Interferon-alpha response in the proteome of human A549 lung carcinoma cells expressing a V5-EGFP control

A549 human lung adenocarcinoma cells carrying a doxycycline-inducible V5-tagged EGFP construct were induced with doxycycline and then either treated with 500 U/ml interferon-alpha for 16 h or left untreated, and whole-cell proteomes were compared. Type I interferon signals through the JAK–STAT pathway (STAT1, STAT2 and IRF9) to switch on hundreds of interferon-stimulated genes (ISGs) that restrict viral replication. EGFP serves here as an inert control for the overexpression system.

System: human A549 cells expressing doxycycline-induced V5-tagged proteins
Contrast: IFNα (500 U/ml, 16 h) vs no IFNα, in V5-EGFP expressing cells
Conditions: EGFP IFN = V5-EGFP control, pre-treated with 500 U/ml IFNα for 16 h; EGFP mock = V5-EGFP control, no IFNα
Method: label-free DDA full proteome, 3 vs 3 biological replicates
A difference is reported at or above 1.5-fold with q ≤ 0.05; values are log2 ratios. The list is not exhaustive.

Of 4077 proteins tested, 68 were higher and 10 lower in “EGFP IFN” than in “EGFP mock”.

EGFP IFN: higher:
ISG15 (Ubiquitin-like protein ISG15) [P05161] | +9.8
PARP14 (Protein mono-ADP-ribosyltransferase PARP14) [Q460N5] | +5.4
ISG20 (Interferon-stimulated gene 20 kDa protein) [Q96AZ6] | +5.3
OAS1 (2'-5'-oligoadenylate synthase 1) [P00973] | +4.9
TAP1 (Antigen peptide transporter 1) [Q03518] | +3.8
NMI (N-myc-interactor) [Q13287] | +3.6
TYMP (Thymidine phosphorylase) [P19971] | +3.4
RNF213 (E3 ubiquitin-protein ligase RNF213) [Q63HN8] | +3.2
IFIT5 (Interferon-induced protein with tetratricopeptide repeats 5) [Q13325] | +3.1
PSMB9 (Proteasome subunit beta type-9) [P28065] | +2.8
PSMB8 (Proteasome subunit beta type-8) [P28062] | +2.8
NT5C3A (Cytosolic 5'-nucleotidase 3A) [Q9H0P0] | +2.7
OAS3 (2'-5'-oligoadenylate synthase 3) [Q9Y6K5] | +2.4
SAMHD1 (Deoxynucleoside triphosphate triphosphohydrolase SAMHD1) [Q9Y3Z3] | +2.4
TAP2 (Antigen peptide transporter 2) [Q03519] | +2.4
TRIM21 (E3 ubiquitin-protein ligase TRIM21) [P19474] | +2.2
HLA-C (HLA class I histocompatibility antigen, C alpha chain) [P10321] | +2.2
LGALS3BP (Galectin-3-binding protein) [Q08380] | +2.1
HLA-A (HLA class I histocompatibility antigen, A alpha chain) [P04439] | +2.0
TAPBP (Tapasin) [O15533] | +2.0
STAT1 (Signal transducer and activator of transcription 1-alpha/beta) [P42224] | +2.0
APOL2 (Apolipoprotein L2) [Q9BQE5] | +1.6
B2M (Beta-2-microglobulin) [P61769] | +1.5
LAP3 (Cytosol aminopeptidase) [P28838] | +1.5
HCCS (Holocytochrome c-type synthase) [P53701] | +1.5
AHCYL1 (S-adenosylhomocysteine hydrolase-like protein 1) [O43865] | +1.5
OPTN (Optineurin) [Q96CV9] | +1.4
EIF2AK2 (Interferon-induced, double-stranded RNA-activated protein kinase) [P19525] | +1.3
HLTF (Helicase-like transcription factor) [Q14527] | +1.3
PRKD2 (Serine/threonine-protein kinase D2) [Q9BZL6] | +1.2
PNPT1 (Polyribonucleotide nucleotidyltransferase 1, mitochondrial) [Q8TCS8] | +1.1
SPATS2L (SPATS2-like protein) [Q9NUQ6] | +0.9
PSME2 (Proteasome activator complex subunit 2) [Q9UL46] | +0.9
OGFR (Opioid growth factor receptor) [Q9NZT2] | +0.9
TRIM25 (E3 ubiquitin/ISG15 ligase TRIM25) [Q14258] | +0.9
SLC38A10 (Solute carrier family 38 member 10) [Q9HBR0] | +0.9
TGM2 (Protein-glutamine gamma-glutamyltransferase 2) [P21980] | +0.9
WARS1 (Tryptophan--tRNA ligase, cytoplasmic) [P23381] | +0.8
CTSL (Procathepsin L) [P07711] | +0.7
ADAR (Double-stranded RNA-specific adenosine deaminase) [P55265] | +0.7
ATP5F1EP2/ATP5F1E (ATP synthase subunit epsilon-like protein, mitochondrial) [Q5VTU8] | +0.7
DYNLL2 (Dynein light chain 2, cytoplasmic) [Q96FJ2] | +0.7
PSME1 (Proteasome activator complex subunit 1) [Q06323] | +0.6
RRBP1 (Ribosome-binding protein 1) [Q9P2E9] | +0.6

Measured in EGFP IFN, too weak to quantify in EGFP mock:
MX1 (Interferon-induced GTP-binding protein Mx1) [P20591] | 3/3 replicates
IFIT1 (Antiviral innate immune response effector IFIT1) [P09914] | 3/3 replicates
IFIT3 (Interferon-induced protein with tetratricopeptide repeats 3) [O14879] | 3/3 replicates
IFIH1 (Interferon-induced helicase C domain-containing protein 1) [Q9BYX4] | 3/3 replicates
OAS2 (2'-5'-oligoadenylate synthase 2) [P29728] | 3/3 replicates
IFITM3 (Interferon-induced transmembrane protein 3) [Q01628] | 3/3 replicates
PSMB10 (Proteasome subunit beta type-10) [P40306] | 3/3 replicates
DTX3L (E3 ubiquitin-protein ligase DTX3L) [Q8TDB6] | 3/3 replicates
RIGI (Antiviral innate immune response receptor RIG-I) [O95786] | 3/3 replicates
HLA-B (HLA class I histocompatibility antigen, B alpha chain) [P01889] | 3/3 replicates
PARP10 (Protein mono-ADP-ribosyltransferase PARP10) [Q53GL7] | 3/3 replicates
BST2 (Bone marrow stromal antigen 2) [Q10589] | 3/3 replicates
PLSCR1 (Phospholipid scramblase 1) [O15162] | 3/3 replicates
PPP2CB (Serine/threonine-protein phosphatase 2A catalytic subunit beta isoform) [P62714] | 3/3 replicates
PML (Protein PML) [P29590] | 3/3 replicates
SP100 (Nuclear autoantigen Sp-100) [P23497] | 3/3 replicates
GBP1 (Guanylate-binding protein 1) [P32455] | 3/3 replicates
SAMD9 (Sterile alpha motif domain-containing protein 9) [Q5K651] | 3/3 replicates
CMPK2 (UMP-CMP kinase 2, mitochondrial) [Q5EBM0] | 3/3 replicates
HERC5 (E3 ISG15--protein ligase HERC5) [Q9UII4] | 3/3 replicates
MAPKAPK3 (MAP kinase-activated protein kinase 3) [Q16644] | 3/3 replicates
SP110 (Sp110 nuclear body protein) [Q9HB58] | 3/3 replicates
ZNF706 (Zinc finger protein 706) [Q9Y5V0] | 3/3 replicates
TRIM22 (E3 ubiquitin-protein ligase TRIM22) [Q8IYM9] | 3/3 replicates

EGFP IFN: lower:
URB1 (Nucleolar pre-ribosomal-associated protein 1) [O60287] | -1.5
CENPX (Centromere protein X) [A8MT69] | -1.5
NACC1 (Nucleus accumbens-associated protein 1) [Q96RE7] | -1.0
SMARCC1 (SWI/SNF complex subunit SMARCC1) [Q92922] | -0.9
KIF20A (Kinesin-like protein KIF20A) [O95235] | -0.9
UTRN (Utrophin) [P46939] | -0.7
NDUFC2/NDUFC2-KCTD14 (NADH dehydrogenase [ubiquinone] 1 subunit C2) [O95298] | -0.7
DHX57 (Putative ATP-dependent RNA helicase DHX57) [Q6P158] | -0.7
DST (Dystonin) [Q03001] | -0.6
CNTN1 (Contactin-1) [Q12860] | -0.6

The induced proteins are textbook ISGs: ISG15 and its E3 ligase HERC5, the OAS enzymes, IFIT proteins, MX1, IFITM3, BST2 and the sensors RIG-I and IFIH1 (MDA5). A second coherent block belongs to MHC class I antigen presentation, including the immunoproteasome subunits PSMB8, PSMB9 and PSMB10, the peptide transporters TAP1 and TAP2, tapasin, B2M and HLA-A, -B and -C. Decreases are few and small, with no obvious shared theme.